Oryza sativa Os02g0792800, Os02g0792800 protein

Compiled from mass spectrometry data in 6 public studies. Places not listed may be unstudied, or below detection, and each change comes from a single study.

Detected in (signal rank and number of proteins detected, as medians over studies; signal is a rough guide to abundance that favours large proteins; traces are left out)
• leaf; #760 of 7700 (4 studies, 640 to 1100)
• seedling; #780 of 4200 (1 study)
• shoot; #1200 of 4300 (1 study)
• shoot (Oryza sativa with Rhizoctonia solani); #1200 of 4300 (1 study)

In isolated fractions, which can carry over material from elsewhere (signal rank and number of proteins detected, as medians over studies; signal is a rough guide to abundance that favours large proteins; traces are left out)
• shoot, extracellular vesicles (Oryza sativa with Rhizoctonia solani); #660 of 3300 (1 study)
• shoot, extracellular vesicles; #940 of 3900 (1 study)